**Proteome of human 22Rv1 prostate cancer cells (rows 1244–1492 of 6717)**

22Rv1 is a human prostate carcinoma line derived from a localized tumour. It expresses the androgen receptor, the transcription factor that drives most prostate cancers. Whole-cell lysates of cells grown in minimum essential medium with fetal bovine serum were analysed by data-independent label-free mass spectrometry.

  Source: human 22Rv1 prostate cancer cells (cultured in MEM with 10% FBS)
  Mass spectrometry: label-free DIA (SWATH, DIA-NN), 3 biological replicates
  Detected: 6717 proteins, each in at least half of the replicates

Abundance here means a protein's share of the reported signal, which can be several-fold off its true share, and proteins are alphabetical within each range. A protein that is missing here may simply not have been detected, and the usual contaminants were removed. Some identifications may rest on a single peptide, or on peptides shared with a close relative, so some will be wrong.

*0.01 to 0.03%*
  3-ketoacyl-CoA thiolase, peroxisomal (ACAA1)
  Golgi resident protein GCP60 (ACBD3)
  Acyl-coenzyme A thioesterase 13 (ACOT13)
  Cytosolic acyl coenzyme A thioester hydrolase (ACOT7)
  Adenylosuccinate synthetase isozyme 2 (ADSS2)
  Acylglycerol kinase, mitochondrial (AGK)
  Glycogen debranching enzyme (AGL)
  Neuroblast differentiation-associated protein AHNAK (AHNAK)
  CD166 antigen (ALCAM)
  Delta-1-pyrroline-5-carboxylate dehydrogenase, mitochondrial (ALDH4A1)
  Serine/threonine-protein phosphatase 6 regulatory ankyrin repeat subunit A (ANKRD28)
  AP-1 complex subunit mu-1 (AP1M1)
  Adipocyte plasma membrane-associated protein (APMAP)
  MICOS complex subunit MIC26 (APOO)
  Actin-related protein 2/3 complex subunit 1B (ARPC1B)
  Ankyrin repeat and SOCS box protein 6 (ASB6)
  Aspartyl/asparaginyl beta-hydroxylase (ASPH)
  V-type proton ATPase subunit H (ATP6V1H)
  ATP synthase mitochondrial F1 complex assembly factor 1 (ATPAF1)
  Ataxin-2-like protein (ATXN2L)
  Bridge-like lipid transfer protein family member 2 (BLTP2)
  Biliverdin reductase A (BLVRA)
  Cysteine--tRNA ligase, cytoplasmic (CARS1)
  Voltage-dependent calcium channel beta subunit-associated regulatory protein (CBARP)
  Mitochondrial potassium channel (CCDC51)
  Cyclin-dependent kinase 2 (CDK2)
  Cilia- and flagella-associated protein 20 (CFAP20)
  Chromodomain-helicase-DNA-binding protein 9 (CHD9)
  Choline dehydrogenase, mitochondrial (CHDH)
  Cysteine and histidine-rich domain-containing protein 1 (CHORDC1)
  Anamorsin (CIAPIN1)
  Chloride intracellular channel protein 4 (CLIC4)
  Calponin-3 (CNN3)
  Cytochrome c oxidase assembly factor 3 homolog, mitochondrial (COA3)
  Catechol O-methyltransferase domain-containing protein 1 (COMTD1)
  Coatomer subunit epsilon (COPE)
  COP9 signalosome complex subunit 2 (COPS2)
  COP9 signalosome complex subunit 4 (COPS4)
  Ubiquinone biosynthesis monooxygenase COQ6, mitochondrial (COQ6)
  Cytochrome c oxidase assembly protein COX20, mitochondrial (COX20)
  Cleavage and polyadenylation specificity factor subunit 7 (CPSF7)
  Protein disulfide isomerase CRELD1 (CRELD1)
  Cold shock domain-containing protein E1 (CSDE1)
  m7GpppX diphosphatase (DCPS)
  Derlin-1 (DERL1)
  Delta(24)-sterol reductase (DHCR24)
  Dehydrogenase/reductase SDR family member 7 (DHRS7)
  Dehydrogenase/reductase SDR family member 7B (DHRS7B)
  Protein diaphanous homolog 1 (DIAPH1)
  DnaJ homolog subfamily A member 1 (DNAJA1)
  DnaJ homolog subfamily A member 3, mitochondrial (DNAJA3)
  DnaJ homolog subfamily C member 9 (DNAJC9)
  Dihydropyrimidine dehydrogenase [NADP(+)] (DPYD)
  Dual specificity protein phosphatase 23 (DUSP23)
  Proteasome adapter and scaffold protein ECM29 (ECPAS)
  Evolutionarily conserved signaling intermediate in Toll pathway, mitochondrial (ECSIT)
  Eukaryotic translation elongation factor 1 epsilon-1 (EEF1E1)
  Eukaryotic translation initiation factor 2A (EIF2A)
  Translation initiation factor eIF2B subunit alpha (EIF2B1)
  Eukaryotic translation initiation factor 4 gamma 2 (EIF4G2)
  Eukaryotic translation initiation factor 5B (EIF5B)
  Protein enabled homolog (ENAH)
  Constitutive coactivator of PPAR-gamma-like protein 1 (FAM120A)
  Far upstream element-binding protein 3 (FUBP3)
  Galactokinase (GALK1)
  Glutaryl-CoA dehydrogenase, mitochondrial (GCDH)
  Glutamate--cysteine ligase catalytic subunit (GCLC)
  Glia maturation factor beta (GMFB)
  GMP reductase 2 (GMPR2)
  Glucosamine-6-phosphate deaminase 1 (GNPDA1)
  Gephyrin (GPHN)
  G-rich sequence factor 1 (GRSF1)
  Glutathione S-transferase kappa 1 (GSTK1)
  General transcription factor IIH subunit 3 (GTF2H3)
  General transcription factor 3C polypeptide 2 (GTF3C2)
  Histone acetyltransferase type B catalytic subunit (HAT1)
  HCLS1-associated protein X-1 (HAX1)
  Host cell factor 1 (HCFC1)
  Haloacid dehalogenase-like hydrolase domain-containing protein 2 (HDHD2)
  HIG1 domain family member 1A, mitochondrial (HIGD1A)
  Signal peptide peptidase (HM13)
  Heterogeneous nuclear ribonucleoprotein U-like protein 2 (HNRNPUL2)
  Heat shock 70 kDa protein 4L (HSPA4L)
  Heat shock protein 105 kDa (HSPH1)
  Isocitrate dehydrogenase [NAD] subunit gamma, mitochondrial (IDH3G)
  Isopentenyl-diphosphate Delta-isomerase 1 (IDI1)
  Ras GTPase-activating-like protein IQGAP1 (IQGAP1)
  Junction plakoglobin (JUP)
  Ragulator complex protein LAMTOR3 (LAMTOR3)
  Glutathione S-transferase LANCL1 (LANCL1)
  DNA ligase 1 (LIG1)
  Protein lin-7 homolog C (LIN7C)
  Protein ERGIC-53 (LMAN1)
  U6 snRNA-associated Sm-like protein LSm4 (LSM4)
  Lanosterol synthase (LSS)
  Leukotriene A-4 hydrolase (LTA4H)
  Mitotic spindle assembly checkpoint protein MAD2A (MAD2L1)
  MANSC domain-containing protein 4 (MANSC4)
  Dual specificity mitogen-activated protein kinase kinase 1 (MAP2K1)
  Mini-chromosome maintenance complex-binding protein (MCMBP)
  Mannosyl-oligosaccharide glucosidase (MOGS)
  MORC family CW-type zinc finger protein 3 (MORC3)
  DBH-like monooxygenase protein 1 (MOXD1)
  Large ribosomal subunit protein uL1m (MRPL1)
  Large ribosomal subunit protein bL20m (MRPL20)
  Large ribosomal subunit protein bL21m (MRPL21)
  Large ribosomal subunit protein uL3m (MRPL3)
  Large ribosomal subunit protein mL46 (MRPL46)
  Large ribosomal subunit protein mL49 (MRPL49)
  Large ribosomal subunit protein mL53 (MRPL53)
  Large ribosomal subunit protein mL55 (MRPL55)
  Large ribosomal subunit protein mL62 (MRPL58)
  Small ribosomal subunit protein uS15m (MRPS15)
  Small ribosomal subunit protein uS17m (MRPS17)
  Small ribosomal subunit protein mS22 (MRPS22)
  Small ribosomal subunit protein mS23 (MRPS23)
  Small ribosomal subunit protein mS27 (MRPS27)
  Mitochondrial amidoxime-reducing component 1 (MTARC1)
  Protein LYRIC (MTDH)
  Exosome RNA helicase MTR4 (MTREX)
  N-alpha-acetyltransferase 10 (NAA10)
  NEDD8-activating enzyme E1 regulatory subunit (NAE1)
  NADH dehydrogenase [ubiquinone] 1 alpha subcomplex subunit 2 (NDUFA2)
  Cytochrome c oxidase subunit NDUFA4 (NDUFA4)
  NADH dehydrogenase [ubiquinone] 1 alpha subcomplex subunit 9, mitochondrial (NDUFA9)
  NADH dehydrogenase [ubiquinone] 1 alpha subcomplex assembly factor 3 (NDUFAF3)
  NADH dehydrogenase [ubiquinone] 1 beta subcomplex subunit 9 (NDUFB9)
  NADH dehydrogenase [ubiquinone] 1 subunit C2 (NDUFC2)
  NADH dehydrogenase [ubiquinone] iron-sulfur protein 7, mitochondrial (NDUFS7)
  NADH dehydrogenase [ubiquinone] iron-sulfur protein 8, mitochondrial (NDUFS8)
  Neudesin (NENF)
  Nucleolar and coiled-body phosphoprotein 1 (NOLC1)
  GTPase NRas (NRAS)
  RNA cytosine C(5)-methyltransferase NSUN2 (NSUN2)
  N-terminal Xaa-Pro-Lys N-methyltransferase 1 (NTMT1)
  NudC domain-containing protein 1 (NUDCD1)
  Nyctalopin (NYX)
  Polyadenylate-binding protein-interacting protein 1 (PAIP1)
  Protein PAXX (PAXX)
  28 kDa heat- and acid-stable phosphoprotein (PDAP1)
  Programmed cell death protein 4 (PDCD4)
  Programmed cell death protein 5 (PDCD5)
  Pyruvate dehydrogenase protein X component, mitochondrial (PDHX)
  [Pyruvate dehydrogenase (acetyl-transferring)] kinase isozyme 3, mitochondrial (PDK3)
  Sister chromatid cohesion protein PDS5 homolog A (PDS5A)
  Pyridoxal kinase (PDXK)
  6-phosphofructo-2-kinase/fructose-2,6-bisphosphatase 2 (PFKFB2)
  Phosphoglycerate mutase 2 (PGAM2)
  Plasminogen receptor (KT) (PLGRKT)
  Multifunctional procollagen lysine hydroxylase and glycosyltransferase LH3 (PLOD3)
  Pyridoxal phosphate homeostasis protein (PLPBP)
  Polymerase delta-interacting protein 2 (POLDIP2)
  Serum paraoxonase/arylesterase 2 (PON2)
  Phosphopantothenate--cysteine ligase (PPCS)
  Peptidyl-prolyl cis-trans isomerase D (PPID)
  Peptidyl-prolyl cis-trans isomerase H (PPIH)
  Peptidyl-prolyl cis-trans isomerase-like 1 (PPIL1)
  Protein phosphatase methylesterase 1 (PPME1)
  Polyglutamine-binding protein 1 (PQBP1)
  Guanine nucleotide-exchange factor SEC12 (PREB)
  Protein kinase C delta type (PRKCD)
  Pre-mRNA-processing factor 6 (PRPF6)
  Prostaglandin reductase 1 (PTGR1)
  Tyrosine-protein phosphatase non-receptor type 1 (PTPN1)
  Tyrosine-protein phosphatase non-receptor type 11 (PTPN11)
  Queuosine 5'-phosphate N-glycosylase/hydrolase (QNG1)
  Ras-related protein Rab-33B (RAB33B)
  RNA-binding protein Raly (RALY)
  Ran-binding protein 17 (RANBP17)
  Ran GTPase-activating protein 1 (RANGAP1)
  RNA-binding protein 25 (RBM25)
  RNA-binding protein 3 (RBM3)
  Regulator of chromosome condensation (RCC1)
  Oligoribonuclease, mitochondrial (REXO2)
  Replication factor C subunit 2 (RFC2)
  Replication factor C subunit 4 (RFC4)
  Replication factor C subunit 5 (RFC5)
  Chaperone Ric-8A (RIC8A)
  Regulator of microtubule dynamics protein 1 (RMDN1)
  E3 ubiquitin-protein ligase BRE1A (RNF20)
  Replication protein A 32 kDa subunit (RPA2)
  Reticulon-3 (RTN3)
  Specifically androgen-regulated gene protein (SARG)
  Lysosome membrane protein 2 (SCARB2)
  Succinate dehydrogenase [ubiquinone] cytochrome b small subunit, mitochondrial (SDHD)
  Signal peptidase complex catalytic subunit SEC11C (SEC11C)
  Protein SEC13 homolog (SEC13)
  Protein transport protein Sec23A (SEC23A)
  Selenide, water dikinase 1 (SEPHS1)
  Serpin H1 (SERPINH1)
  Splicing factor 3A subunit 2 (SF3A2)
  Splicing factor 3B subunit 4 (SF3B4)
  Serine hydroxymethyltransferase, cytosolic (SHMT1)
  Superkiller complex protein 8 (SKIC8)
  Mitochondrial carnitine/acylcarnitine carrier protein (SLC25A20)
  Adenosine 3'-phospho 5'-phosphosulfate transporter 1 (SLC35B2)
  Structural maintenance of chromosomes protein 1A (SMC1A)
  Cyclic GMP-AMP phosphodiesterase SMPDL3A (SMPDL3A)
  U1 small nuclear ribonucleoprotein A (SNRPA)
  Sorting nexin-12 (SNX12)
  Sorting nexin-2 (SNX2)
  Sorting nexin-27 (SNX27)
  Sepiapterin reductase (SPR)
  Serine palmitoyltransferase 1 (SPTLC1)
  Signal recognition particle receptor subunit beta (SRPRB)
  FACT complex subunit SSRP1 (SSRP1)
  Serine/threonine-protein kinase 24 (STK24)
  Stomatin (STOM)
  Synaptophysin-like protein 1 (SYPL1)
  E3 ubiquitin-protein ligase synoviolin (SYVN1)
  Transcription elongation regulator 1 (TCERG1)
  Dimethyladenosine transferase 2, mitochondrial (TFB2M)
  Cytotoxic granule associated RNA binding protein TIA1 (TIA1)
  TIP41-like protein (TIPRL)
  Thioredoxin-related transmembrane protein 1 (TMX1)
  Translocating chain-associated membrane protein 1 (TRAM1)
  E3 ubiquitin/ISG15 ligase TRIM25 (TRIM25)
  CCA tRNA nucleotidyltransferase 1, mitochondrial (TRNT1)
  Tetraspanin-8 (TSPAN8)
  Thiosulfate sulfurtransferase (TST)
  Tetratricopeptide repeat protein 13 (TTC13)
  Tubulin--tyrosine ligase-like protein 12 (TTLL12)
  Tubulin gamma-1 chain (TUBG1)
  Terminal uridylyltransferase 4 (TUT4)
  Thioredoxin reductase 1, cytoplasmic (TXNRD1)
  U2 snRNP-associated SURP motif-containing protein (U2SURP)
  Ubiquitin-like modifier-activating enzyme 5 (UBA5)
  Ubiquitin-associated protein 2-like (UBAP2L)
  Ubiquitin-conjugating enzyme E2 T (UBE2T)
  Ubiquitin domain-containing protein UBFD1 (UBFD1)
  Ubiquitin recognition factor in ER-associated degradation protein 1 (UFD1)
  E3 UFM1-protein ligase 1 (UFL1)
  Uridine 5'-monophosphate synthase (UMPS)
  Protein unc-119 homolog B (UNC119B)
  Regulator of nonsense transcripts 1 (UPF1)
  Protein VAC14 homolog (VAC14)
  Synaptic vesicle membrane protein VAT-1 homolog (VAT1)
  Vinculin (VCL)
  Villin-1 (VIL1)
  Vacuolar protein sorting-associated protein 4A (VPS4A)
  WW domain-binding protein 11 (WBP11)
  Xaa-Pro aminopeptidase 1 (XPNPEP1)
  Exportin-T (XPOT)
  5'-3' exoribonuclease 2 (XRN2)
  Tyrosine-protein kinase Yes (YES1)
  Synaptobrevin homolog YKT6 (YKT6)
  14-3-3 protein eta (YWHAH)
  BUB3-interacting and GLEBS motif-containing protein ZNF207 (ZNF207)
  Zinc finger Ran-binding domain-containing protein 2 (ZRANB2)